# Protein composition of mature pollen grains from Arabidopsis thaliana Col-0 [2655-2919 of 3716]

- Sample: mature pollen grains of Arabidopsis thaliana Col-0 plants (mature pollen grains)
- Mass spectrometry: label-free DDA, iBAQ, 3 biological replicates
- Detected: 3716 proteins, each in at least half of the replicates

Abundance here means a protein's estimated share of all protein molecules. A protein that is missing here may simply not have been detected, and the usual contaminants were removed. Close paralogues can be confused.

SMC1 (Structural maintenance of chromosomes protein 1) [Q6Q1P4]: 13 ppm; PANK2 (Pantothenate kinase 2) [Q8L5Y9]: 13 ppm; TOL6 (TOM1-like protein 6) [O80910]: 13 ppm; EB1A (Microtubule-associated protein RP/EB family member 1A) [Q7XJ60]: 13 ppm; OVA7 (Serine--tRNA ligase, chloroplastic/mitochondrial) [Q8RWT8]: 13 ppm; UBC35 (Ubiquitin-conjugating enzyme E2 35) [Q94A97]: 13 ppm; DJA5 (AT4g39960/T5J17_130) [Q940V1]: 13 ppm; MFP1 (MAR-binding filament-like protein 1) [Q9LW85]: 13 ppm; USP (UDP-sugar pyrophosphorylase) [Q9C5I1]: 13 ppm; At1g74010 (strictosidine synthase) [Q9C9C2]: 13 ppm; LACS7 (Long chain acyl-CoA synthetase 7, peroxisomal) [Q8LKS5]: 13 ppm; IPP1 (Isopentenyl-diphosphate Delta-isomerase I, chloroplastic) [Q38929]: 13 ppm; VPS18 (Vacuolar sorting protein 18) [F4IDS7]: 13 ppm; ABCC1 (ABC transporter C family member 1) [Q9C8G9]: 13 ppm.
TPR2 (Topless-related protein 2) [Q9LRZ0]: 13 ppm; LARP1B (La-related protein 1B) [Q8RWR2]: 13 ppm; SEC23A (Protein transport protein SEC23 A) [Q84WV4]: 13 ppm; At2g04305 (At2g04305/T23O15.7) [Q8RY06]: 13 ppm; RRA3 (Arabinosyltransferase RRA3) [Q9LN62]: 13 ppm; PEX7 (Peroxisome biogenesis protein 7) [Q9XF57]: 13 ppm; MORF4 (Multiple organellar RNA editing factor 4, mitochondrial) [O48582]: 13 ppm; OEP161 (Outer envelope pore protein 16-1, chloroplastic) [Q9ZV24]: 13 ppm; MDC12.19 (Protein GET4) [Q6GKV1]: 13 ppm; MQJ16.2 (ZPR1 zinc-finger domain protein) [F4K9W6]: 13 ppm; NPF8.2 (Protein NRT1/ PTR FAMILY 8.2) [Q9LFB8]: 13 ppm; PUX7 (Plant UBX domain-containing protein 7) [Q94JZ8]: 13 ppm; MSF3.15 (Signal recognition particle receptor subunit beta) [A0A1P8AY88]: 13 ppm; ASP5 (Aspartate aminotransferase, chloroplastic) [P46248]: 13 ppm.
ATEH2 (Calcium-binding EF hand family protein) [F4HY32]: 13 ppm; At1g67320 (Probable DNA primase large subunit) [Q84WJ2]: 13 ppm; At3g52640/At3g52650 (Nicastrin) [Q8GUM5]: 13 ppm; At1g11770 (Berberine bridge enzyme-like 2) [Q9SA99]: 13 ppm; CRRSP54/CRRSP53/CRRSP52/… (Cysteine-rich repeat secretory protein 54) [P0CJ61]: 13 ppm; SSL11 (Protein STRICTOSIDINE SYNTHASE-LIKE 11) [P92976]: 13 ppm; MSI3 (WD-40 repeat-containing protein MSI3) [O22469]: 13 ppm; BCAT5 (Branched-chain-amino-acid aminotransferase 5, chloroplastic) [Q9FYA6]: 13 ppm; VTI11 (Vesicle transport v-SNARE 11) [Q9SEL6]: 13 ppm; CCC1 (Cation-chloride cotransporter 1) [Q2UVJ5]: 13 ppm; At5g20655 (Vacuolar membrane protease) [Q0WVZ7]: 13 ppm; HISN1A (ATP phosphoribosyltransferase 1, chloroplastic) [Q9S762]: 13 ppm; TPR8 (Tetratricopeptide repeat (TPR)-like superfamily protein) [F4JG03]: 13 ppm; MSSP3 (Monosaccharide-sensing protein 3) [Q9SD00]: 13 ppm.
AP1M2/AP1M1 (AP-1 complex subunit mu-2) [O22715]: 12 ppm; CHX19 (Cation/H(+) antiporter 19) [Q9LUN4]: 12 ppm; TOPP3 (Serine/threonine-protein phosphatase PP1 isozyme 3) [P48483]: 12 ppm; PPC1 (Phosphoenolpyruvate carboxylase 1) [Q9MAH0]: 12 ppm; GET3C (ATPase GET3C) [Q5XF80]: 12 ppm; At2g37400 (At2g37400) [Q9ZUS6]: 12 ppm; RFC2 (Replication factor C subunit 2) [Q9CAM7]: 12 ppm; GC1 (Golgin candidate 1) [Q8S8N9]: 12 ppm; HPAT3 (Hydroxyproline O-arabinosyltransferase 3) [Q9FY51]: 12 ppm; STR4 (Rhodanese-like domain-containing protein 4, chloroplastic) [Q9M158]: 12 ppm; ALAAT1 (Alanine aminotransferase 1, mitochondrial) [F4I7I0]: 12 ppm; PLDBETA1 (Phospholipase D beta 1) [P93733]: 12 ppm; At1g11510 (Probable transcription factor At1g11510) [C0SUU6]: 12 ppm; AT4G38500.1 (AT4g38500/F20M13_60) [Q94AV6]: 12 ppm.
GET3B (P-loop containing nucleoside triphosphate hydrolases superfamily protein) [F4J3Q8]: 12 ppm; B4 (F3O9.7 protein) [Q9SA26]: 12 ppm; COG8 (Conserved oligomeric Golgi complex subunit 8) [Q84K25]: 12 ppm; At1g16700 (NADH dehydrogenase [ubiquinone] iron-sulfur protein 8-B, mitochondrial) [Q9FX83]: 12 ppm; RIBA1 (Bifunctional riboflavin biosynthesis protein RIBA 1, chloroplastic) [P47924]: 12 ppm; TAF15 (Transcription initiation factor TFIID subunit 15) [Q9AST1]: 12 ppm; At3g02930 (WEB family protein At3g02930, chloroplastic) [Q9M8T5]: 12 ppm; SCD2 (Coiled-coil domain-containing protein SCD2) [Q8RWD5]: 12 ppm; At4g26965 (NADH dehydrogenase [ubiquinone] 1 alpha subcomplex subunit 12) [Q8RXY1]: 12 ppm; At3g13410 (2-C-methyl-D-erythritol 4-phosphate cytidylyltransferase) [Q93WB8]: 12 ppm; CYS2 (Cysteine proteinase inhibitor 2) [Q8L5T9]: 12 ppm; XPO1B (Protein EXPORTIN 1B) [F4IZR5]: 12 ppm; F13M14.26 (S-protein homolog) [Q9CAE8]: 12 ppm; PRMT6 (Probable protein arginine N-methyltransferase 6) [Q08A71]: 12 ppm.
At3g28720 (Transmembrane protein) [A0A1I9LQC2]: 12 ppm; T20K12.100 (AT3g61200/T20K12_100) [Q9M2E4]: 12 ppm; MGP4 (UDP-D-xylose:L-fucose alpha-1,3-D-xylosyltransferase MGP4) [Q9M146]: 12 ppm; At1g02370 (Pentatricopeptide repeat-containing protein At1g02370, mitochondrial) [Q9FZ24]: 12 ppm; RH57 (DEAD-box ATP-dependent RNA helicase 57) [Q84TG1]: 12 ppm; At5g19370 (Rhodanese-like/PpiC domain-containing protein 12, chloroplastic) [Q93WI0]: 12 ppm; At2g30620 (Histone H1.2) [P26569]: 12 ppm; At5g14790 (ARM repeat superfamily protein) [Q9LEQ9]: 12 ppm; GATA (Glutamyl-tRNA(Gln) amidotransferase subunit A, chloroplastic/mitochondrial) [Q9LI77]: 12 ppm; At3g19740 (P-loop containing nucleoside triphosphate hydrolases superfamily protein) [F4JCC9]: 12 ppm; RH46 (DEAD-box ATP-dependent RNA helicase 46) [Q9LYJ9]: 12 ppm; At4g30600 (AT4g30600/F17I23_60) [Q9M0A0]: 12 ppm; FTSZ2-2/FTSZ2-1 (Cell division protein FtsZ homolog 2-2, chloroplastic) [Q9LXJ0]: 12 ppm; At5g25070 (Neurofilament light protein) [Q8L4Q6]: 12 ppm.
At1g66530 (Arginine--tRNA ligase, cytoplasmic) [Q9C713]: 12 ppm; EXO70A2 (Exocyst subunit Exo70 family protein) [F4KG57]: 12 ppm; VPS32.1/VPS32.2 (Vacuolar protein sorting-associated protein 32 homolog 1) [O82197]: 12 ppm; MKD15.6 (C5orf35) [Q8RUI8]: 12 ppm; SEC15A (Exocyst complex component SEC15A) [Q9LXX6]: 12 ppm; At4g17830 (Acetylornithine deacetylase) [Q9C5C4]: 12 ppm; ADA2A (Transcriptional adapter ADA2a) [Q9SFD5]: 12 ppm; PYR4 (Dihydroorotase, mitochondrial) [O04904]: 12 ppm; CYP21-1 (Peptidyl-prolyl cis-trans isomerase CYP21-1) [O49605]: 12 ppm; At1g22200 (Endoplasmic reticulum vesicle transporter protein) [Q9LM16]: 12 ppm; RFC1 (Replication factor C subunit 1) [Q9C587]: 12 ppm; CIP1 (COP1-interactive protein 1) [F4JZY1]: 12 ppm; At4g33760 (Aspartate--tRNA ligase, chloroplastic/mitochondrial) [F4JJT9]: 12 ppm; YSL7 (Probable metal-nicotianamine transporter YSL7) [Q9SHY2]: 12 ppm.
U2A' (U2 small nuclear ribonucleoprotein A') [P43333]: 12 ppm; At5g64030 (Probable methyltransferase PMT26) [Q8L7V3]: 12 ppm; At5g24940 (Probable protein phosphatase 2C 71) [Q4PSE8]: 12 ppm; HSP70-18 (Heat shock 70 kDa protein 18) [Q9C7X7]: 12 ppm; At1g04590 (PPR containing-like protein) [F4I5Q5]: 12 ppm; HDC1 (Zinc finger CCCH domain protein) [Q8RWV9]: 12 ppm; KAB1 (Probable voltage-gated potassium channel subunit beta) [O23016]: 12 ppm; FER2 (Ferritin-2, chloroplastic) [Q9SRL5]: 12 ppm; SBE2.1 (1,4-alpha-glucan-branching enzyme 2-1, chloroplastic/amyloplastic) [O23647]: 11 ppm; At1g48970 (Translation initiation factor eIF2B subunit delta) [F4I048]: 11 ppm; SAL1 (3'(2'),5'-bisphosphate nucleotidase 1) [Q42546]: 11 ppm; ESFL9 (EMBRYO SURROUNDING FACTOR 1-like protein 9) [A8MQY8]: 11 ppm; At5g37410 (DUF577 domain-containing protein) [A0A1P8BHB3]: 11 ppm; RRP41L (Exosome complex component RRP41-like) [A2RVK7]: 11 ppm.
PDX12 (Pyridoxal 5'-phosphate synthase-like subunit PDX1.2) [Q9ZNR6]: 11 ppm; BIO2 (Biotin synthase, mitochondrial) [P54967]: 11 ppm; At4g29680 (Alkaline-phosphatase-like family protein) [Q9SU83]: 11 ppm; RH32 (DEAD-box ATP-dependent RNA helicase 32) [Q9FFT9]: 11 ppm; BAM2 (Beta-amylase 2, chloroplastic) [O65258]: 11 ppm; BETAC-AD (Beta-adaptin-like protein C) [O81742]: 11 ppm; UBC38/UBC26/UBC25 (Putative ubiquitin-conjugating enzyme E2 38) [Q9C918]: 11 ppm; VSR1 (Vacuolar-sorting receptor 1) [P93026]: 11 ppm; TSB2 (Tryptophan synthase beta chain 2, chloroplastic) [P25269]: 11 ppm; At4g27680 (26S proteasome regulatory particle chain RPT6-like protein) [Q9T090]: 11 ppm; At4g29490 (Xaa-Pro dipeptidase) [Q0WUQ7]: 11 ppm; MT-CYB (Cytochrome b) [P42792]: 11 ppm; PRP40C (Pre-mRNA-processing protein 40C) [Q9LT25]: 11 ppm; RPS15D (Small ribosomal subunit protein uS19x) [Q9FY64]: 11 ppm.
CPSF100 (Cleavage and polyadenylation specificity factor subunit 2) [Q9LKF9]: 11 ppm; VIP6 (Protein CTR9 homolog) [B5X0I6]: 11 ppm; RH40 (DEAD-box ATP-dependent RNA helicase 40) [Q9SQV1]: 11 ppm; RSA1 (Protein SHORT ROOT IN SALT MEDIUM 1) [F4IS91]: 11 ppm; DSP4 (Phosphoglucan phosphatase DSP4, chloroplastic) [Q9FEB5]: 11 ppm; At3g48250 (Pentatricopeptide repeat-containing protein At3g48250, chloroplastic) [Q9STK5]: 11 ppm; ESFL10 (EMBRYO SURROUNDING FACTOR 1-like protein 10) [Q1PDG8]: 11 ppm; IAN9 (Immune-associated nucleotide-binding protein 9) [F4HT21]: 11 ppm; At5g16040 (At5g16040) [Q9LFS0]: 11 ppm; NUDT19 (Nudix hydrolase 19, chloroplastic) [Q94A82]: 11 ppm; EMB1067 (2'-phosphotransferase) [F4IW51]: 11 ppm; LIP1 (Lipoyl synthase, mitochondrial) [Q9ZWT1]: 11 ppm; ATSYF2 (Pre-mRNA-splicing factor SYF2) [Q9ZVX7]: 11 ppm; NRPA1 (DNA-directed RNA polymerase I subunit 1) [Q9SVY0]: 11 ppm.
DCAF1 (DDB1- and CUL4-associated factor homolog 1) [Q9M086]: 11 ppm; ALIS5/ALIS4 (ALA-interacting subunit 5) [Q8L8W0]: 11 ppm; AGD7 (ADP-ribosylation factor GTPase-activating protein AGD7) [O80925]: 11 ppm; RDM16 (Protein RDM16) [Q9C7E7]: 11 ppm; At1g53070 (Lectin-like protein At1g53070) [Q9LNN2]: 11 ppm; CHR24 (Protein CHROMATIN REMODELING 24) [Q8W103]: 11 ppm; PHYB (Phytochrome B) [P14713]: 11 ppm; PRP40A (Pre-mRNA-processing protein 40A) [B6EUA9]: 11 ppm; At4g02400 (U3 ribonucleoprotein (Utp) family protein) [F4JHI1]: 11 ppm; TOL1 (TOM1-like protein 1) [Q9LFL3]: 11 ppm; At2g29070 (At2g29070) [Q6NLS0]: 11 ppm; At1g07220 (F10K1.7 protein) [Q9LML4]: 11 ppm; THI1 (Thiamine thiazole synthase, chloroplastic) [Q38814]: 11 ppm; ATOBGM (Probable GTP-binding protein OBGM, mitochondrial) [F4HSD4]: 11 ppm.
NAA25 (N-terminal acetyltransferase B complex auxiliary subunit NAA25) [F4KEY9]: 11 ppm; TML (At5g57460) [Q9FKM4]: 11 ppm; MAP65-5 (65-kDa microtubule-associated protein 5) [Q9ZVJ3]: 10 ppm; PRP18A (Pre-mRNA-splicing factor 18) [Q9SA55]: 10 ppm; VOZ2 (Transcription factor VOZ2) [Q9SLB9]: 10 ppm; T20K14_220 (Eukaryotic translation initiation factor 3 subunit M) [Q9LF21]: 10 ppm; At1g49920 (MuDR family transposase) [Q9C702]: 10 ppm; PEP (RNA-binding KH domain-containing protein PEPPER) [Q9SZH4]: 10 ppm; RH22 (DEAD-box ATP-dependent RNA helicase 22) [Q944S1]: 10 ppm; ARFC1 (ADP-ribosylation factor C1) [Q9LIK1]: 10 ppm; PIMT1 (Protein-L-isoaspartate O-methyltransferase 1) [Q42539]: 10 ppm; GWD3 (Phosphoglucan, water dikinase, chloroplastic) [Q6ZY51]: 10 ppm; GRV2 (DnaJ homolog subfamily C GRV2) [F4IVL6]: 10 ppm; ZFN1 (Zinc finger CCCH domain-containing protein 33) [Q8GXX7]: 10 ppm.
At2g18400 (Putative ribosomal protein L6) [Q9ZPX2]: 10 ppm; KIN7O (Kinesin-like protein KIN-7O) [F4J2K4]: 10 ppm; SDN3 (Small RNA degrading nuclease 3) [Q8RXK2]: 10 ppm; GFAT1 (Glutamine--fructose-6-phosphate aminotransferase [isomerizing] 1) [Q9LIP9]: 10 ppm; RFNR1 (Ferredoxin--NADP reductase, root isozyme 1, chloroplastic) [Q9M0V6]: 10 ppm; CGS1 (Cystathionine gamma-synthase 1, chloroplastic) [P55217]: 10 ppm; MQD22.13 (Plant invertase/pectin methylesterase inhibitor superfamily protein) [Q9FJR2]: 10 ppm; GATB (Glutamyl-tRNA(Gln) amidotransferase subunit B, chloroplastic/mitochondrial) [Q9FV81]: 10 ppm; RH10 (DEAD-box ATP-dependent RNA helicase 10) [Q8GY84]: 10 ppm; LHT2 (Lysine histidine transporter 2) [Q9LRB5]: 10 ppm; At3g57940 (RNA cytidine acetyltransferase 2) [Q9M2Q4]: 10 ppm; ASPG1 (Protein ASPARTIC PROTEASE IN GUARD CELL 1) [Q9LS40]: 10 ppm; At3g12800 (Peroxisomal 2,4-dienoyl-CoA reductase [(3E)-enoyl-CoA-producing]) [Q9LTV6]: 10 ppm; VLN3 (Villin-3) [O81645]: 10 ppm.
IPK2b (Inositol polyphosphate multikinase beta) [Q9FLT2]: 10 ppm; CAR8/CAR1 (Protein C2-DOMAIN ABA-RELATED 8) [O49303]: 10 ppm; CSU1 (E3 ubiquitin-protein ligase CSU1) [Q9SY88]: 10 ppm; At1g76965 (Uncharacterized protein) [F4I5I4]: 10 ppm; XI-E (Myosin-11) [F4HWY6]: 10 ppm; TAP46 (PP2A regulatory subunit TAP46) [Q8LDQ4]: 10 ppm; ARFB1C (ADP-ribosylation factor) [Q9M9N1]: 10 ppm; PLAT2 (PLAT domain-containing protein 2) [Q9SIE7]: 10 ppm; UFD1 [A8MQW3]: 10 ppm; PDE334 (AT4g32260/F10M6_100) [Q42139]: 10 ppm; NADP-ME4 (NADP-dependent malic enzyme 4, chloroplastic) [Q9CA83]: 10 ppm; ROPGEF8 (Rho guanine nucleotide exchange factor 8) [Q9LV40]: 10 ppm; At4g01210 (Glycosyl transferase family 1 protein) [F4JHZ4]: 10 ppm; MNS2 (Mannosyl-oligosaccharide 1,2-alpha-mannosidase MNS2) [Q8H116]: 10 ppm.
FLAP1 (FLUCTUATING-LIGHT-ACCLIMATION protein 1, chloroplastic) [Q8RWI0]: 9.9 ppm; TIF3K1 (Eukaryotic translation initiation factor 3 subunit K) [Q9SZA3]: 9.9 ppm; APRF1 (Protein ANTHESIS POMOTING FACTOR 1) [Q9LYK6]: 9.9 ppm; LPCAT1 (Lysophospholipid acyltransferase 1) [F4IDU4]: 9.9 ppm; UPL4 (E3 ubiquitin-protein ligase UPL4) [Q9LYZ7]: 9.9 ppm; At1g21480 (Exostosin family protein) [F4HY10]: 9.9 ppm; At5g15270 (RNA-binding KH domain-containing protein) [Q0WNX3]: 9.9 ppm; LPEAT1 (Lysophospholipid acyltransferase LPEAT1) [Q8L7R3]: 9.8 ppm; At1g32780 (Alcohol dehydrogenase-like 3) [A1L4Y2]: 9.8 ppm; At2g27630 (Ubiquitin carboxyl-terminal hydrolase-related protein) [F4IGQ2]: 9.8 ppm; GPX4 (Probable glutathione peroxidase 4) [Q8L910]: 9.8 ppm; TOL2 (TOM1-like protein 2) [Q9LNC6]: 9.7 ppm; At2g44050 (6,7-dimethyl-8-ribityllumazine synthase, chloroplastic) [O80575]: 9.7 ppm; At4g34150 (At4g34150) [Q945K9]: 9.7 ppm.
ECT11 (YTH domain-containing family protein) [Q56XH8]: 9.7 ppm; At1g77840 (Probable eukaryotic translation initiation factor 5-2) [Q9S825]: 9.7 ppm; ICDH (Peroxisomal isocitrate dehydrogenase [NADP]) [Q9SLK0]: 9.6 ppm; BGLU18 (Beta-D-glucopyranosyl abscisate beta-glucosidase) [Q9SE50]: 9.6 ppm; EMB3004 (Bifunctional 3-dehydroquinate dehydratase/shikimate dehydrogenase, chloroplastic) [Q9SQT8]: 9.6 ppm; At3g52610 (GATA zinc finger protein) [Q8H1S5]: 9.6 ppm; GAUT9 (Probable galacturonosyltransferase 9) [Q9FWA4]: 9.6 ppm; At5g62930 (GDSL esterase/lipase At5g62930) [Q9FM04]: 9.6 ppm; VPS11 (Vacuolar protein-sorting-associated protein 11 homolog) [Q9SJ40]: 9.6 ppm; At1g06720 (P-loop containing nucleoside triphosphate hydrolases superfamily protein) [A0A1P8AVE9]: 9.6 ppm; PFK6 (ATP-dependent 6-phosphofructokinase 6) [Q9M076]: 9.6 ppm; ERDJ2B (DnaJ protein ERDJ2B) [F4JIN3]: 9.6 ppm; At3g16760 (At3g16760) [Q6NMH5]: 9.5 ppm; VLN2 (Villin-2) [O81644]: 9.5 ppm.
PLDGAMMA1 (Phospholipase D gamma 1) [Q9T053]: 9.5 ppm; CCR4-2 (Carbon catabolite repressor protein 4 homolog 2) [Q9M2F8]: 9.5 ppm; TDX (TPR repeat-containing thioredoxin TDX) [Q8VWG7]: 9.5 ppm; B'EPSILON (Serine/threonine protein phosphatase 2A 57 kDa regulatory subunit B' epsilon isoform) [Q9SV41]: 9.5 ppm; POT7 (Potassium transporter 7) [Q9FY75]: 9.5 ppm; MAG2 (RINT1-like protein MAG2) [Q9STU3]: 9.5 ppm; At1g17620 (At1g17620/F11A6_23) [Q9LNP3]: 9.5 ppm; NUP107 (Nuclear pore complex protein NUP107) [Q8L748]: 9.5 ppm; CWC16B (Splicing factor YJU2) [A8MR03]: 9.5 ppm; PAP1/PAP2 (Probable plastid-lipid-associated protein 1, chloroplastic) [O81439]: 9.5 ppm; SEC (SecY protein transport family protein) [Q8RWJ5]: 9.4 ppm; At5g03970 (F-box protein At5g03970) [Q94A64]: 9.4 ppm; At1g71850 (F14O23.23 protein) [Q9M9G1]: 9.4 ppm; GSDA (Cytidine/deoxycytidylate deaminase family protein) [A0A1P8BAA4]: 9.4 ppm.
At4g35500 (non-specific serine/threonine protein kinase) [F4JN22]: 9.4 ppm; WIN2 (Probable protein phosphatase 2C 59) [Q8RXV3]: 9.3 ppm; SH3P3 (SH3 domain-containing protein 3) [Q8L7W0]: 9.3 ppm; DJ1B (Protein DJ-1 homolog B) [Q9MAH3]: 9.3 ppm; FAD3 (Acyl-lipid omega-3 desaturase (cytochrome b5), endoplasmic reticulum) [P48623]: 9.3 ppm; PAT1 (Protein PAT1 homolog) [Q0WPK4]: 9.3 ppm; At4g15955 (Alpha/beta-Hydrolases superfamily protein) [F4JKY3]: 9.3 ppm; ND5 (NADH-ubiquinone oxidoreductase chain 5) [P29388]: 9.3 ppm; SQD1 (UDP-sulfoquinovose synthase, chloroplastic) [O48917]: 9.3 ppm; INVD (Probable alkaline/neutral invertase D) [F4I2X9]: 9.3 ppm; At2g41600 (Mitochondrial glycoprotein family protein) [A0A1P8AZU6]: 9.3 ppm; P2 (NADP-dependent alkenal double bond reductase P2) [Q39173]: 9.3 ppm; TMK4 (Receptor-like kinase TMK4) [Q9LK43]: 9.3 ppm; APUM7 (Putative pumilio homolog 7, chloroplastic) [Q9C9R6]: 9.3 ppm.
MSF19.7 (Afadin/alpha-actinin-binding protein) [F4KAN9]: 9.2 ppm; NOC4 (Protein NUCLEOLAR COMPLEX ASSOCIATED 4) [F4IMH3]: 9.2 ppm; PTI12 (PTI1-like tyrosine-protein kinase 2) [O49339]: 9.2 ppm; VLN5 (Villin-5) [Q9LVC6]: 9.2 ppm; APL2 (Glucose-1-phosphate adenylyltransferase large subunit 2, chloroplastic) [P55230]: 9.2 ppm; At5g39840 (DExH-box ATP-dependent RNA helicase DExH18, mitochondrial) [F4KFV7]: 9.1 ppm; BCHA2 (BEACH domain-containing protein A2) [F4JHT3]: 9.1 ppm; GCS1 (Mannosyl-oligosaccharide glucosidase GCS1) [F4HTM3]: 9.1 ppm; GLTP1 (Glycolipid transfer protein 1) [O22797]: 9 ppm; OVA3 (Glutamate--tRNA ligase, chloroplastic/mitochondrial) [Q9FEA2]: 9 ppm; IF3-1 (Translation initiation factor IF3-1, mitochondrial) [Q6NLP2]: 9 ppm; SIA1 (Sialyltransferase-like protein 1) [Q8VZJ0]: 9 ppm; EXO70A1 (Exocyst complex component EXO70A1) [Q9LZD3]: 9 ppm.